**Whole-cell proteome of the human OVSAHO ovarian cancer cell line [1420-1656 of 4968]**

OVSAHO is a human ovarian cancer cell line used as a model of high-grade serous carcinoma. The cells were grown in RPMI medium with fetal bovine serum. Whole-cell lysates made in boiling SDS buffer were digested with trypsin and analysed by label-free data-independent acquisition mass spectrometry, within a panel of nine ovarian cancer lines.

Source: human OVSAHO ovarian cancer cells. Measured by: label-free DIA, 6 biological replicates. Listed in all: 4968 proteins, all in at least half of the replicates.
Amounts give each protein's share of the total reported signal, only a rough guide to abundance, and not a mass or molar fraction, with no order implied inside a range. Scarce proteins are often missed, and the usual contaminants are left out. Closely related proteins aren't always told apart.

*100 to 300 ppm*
- ABCF2
- CYFIP1
- DDX42
- EMC3
- NPM3
- POLR2B
- PPIH
- RRP9
- ZC3H18

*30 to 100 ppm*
- AAK1
- AASDHPPT
- ABCD3
- ABCE1
- ACTL6A
- AFAP1L2
- ALDH3A2
- ALDH5A1
- ALDH6A1
- AP1G1
- ARFGAP2
- ARHGEF1
- ATP13A1
- ATP2B1
- ATP6V1A
- ATP6V1E1
- BCKDHA
- BIN1
- BOP1
- BST2
- BZW1
- CAP2
- CBX8
- CEBPZ
- CELF1
- CHMP5
- CLUH
- CNN2
- CNN3
- CNP
- COL18A1
- COPE
- COPS2
- CORO1C
- COTL1
- COX7A2
- CRABP1
- CRYAB
- CSTF1
- CTBP2
- CTNNA2/CTNNA1
- CTR9
- CUL2
- CYB5B
- CYP51A1
- DBT
- DCTN1
- DHX30
- DNAJB11
- DNAJC19
- DYNC1I2
- EBNA1BP2
- EEA1
- EIF2B1
- EIF2B5
- EIF4E
- ELAC2
- EMC1
- ENSA
- EPS15L1
- EPS8
- ERGIC1
- EXOC4
- FARP1
- FERMT2
- FLNC
- FMC1
- FOLR1
- GAPVD1
- GBE1
- GCLM
- GLB1
- GNAI3
- GNB1
- GNS
- GOLGB1
- GPAA1
- GRSF1
- GTF3C1
- HACD3
- HEATR1
- HEBP2
- HIKESHI
- HMGB2
- HSPA14
- IDI1
- IL18
- ILVBL
- IMPDH1
- JMJD6
- KIF11
- LAMC1
- LETM1
- LSM14A
- LYRM7
- MAIP1
- MAPK3
- MARCKS
- MCFD2
- MGST3
- MIX23
- MRPL1
- MRPL11
- MRPL22
- MRPL37
- MRPL43
- MRPL49
- MRPL53
- MRPL58
- MRPS23
- MRPS24
- MRPS7
- MSLN
- MTCH1
- MTHFD1L
- MYL6B
- MYO1D
- NAPA
- NDUFB3
- NDUFB8
- NIF3L1
- NOC2L
- NOLC1
- NPLOC4
- NR2C2AP
- NTPCR
- NUCB1
- NUDCD2
- NXN
- OPLAH
- OSBP
- P4HA1
- PAIP1
- PARD6B
- PCCA
- PCNP
- PCYOX1
- PCYT1A
- PDCD11
- PDE12
- PDPR
- PDXP
- PELP1
- PGM2
- PHF6
- PIGU
- PIN4
- PKN1
- PLAA
- PLOD1
- PLS3
- PMM2
- PNP
- POLDIP2
- PPP2R2A
- PPP3CA
- PREB
- PRKAG1
- PRRC2C
- PSMD12
- PSME3
- PTRHD1
- PUS7
- QTRT1
- RAB14
- RAP2A/RAP2B/RAP2C
- RBBP9
- RBX1
- RDH13
- RELA
- RHOA
- RPA2
- RRAGA
- RRM1
- SACM1L
- SACS
- SCARB2
- SEPTIN8
- SERPINB1
- SERPINB9
- SF3B4
- SF3B6
- SGTA
- SLC1A5
- SLC35A4
- SMARCB1
- SMC4
- SNRPA
- SNX27
- SNX3
- SOD2
- SPCS2
- SPCS3
- SPR
- SPTBN2
- SRSF6
- STAT3
- STEAP4
- SUCLG2
- SUPT4H1
- SUPV3L1
- TARDBP
- TATDN1
- TBC1D15
- TBCC
- TBRG4
- TFB2M
- TIAL1
- TIMM13
- TMEM126A
- TNFAIP2
- TOMM70
- TRA2B
- TRMT10C
- UBA6
- UBE2D3/UBE2D2
- UBR4
- UBXN7
- UFD1
- UQCRB
- USP11
- VAPB
- VARS2
- VPS51
- WDR18
- YWHAH
- ZC3H11A
- ZC3HAV1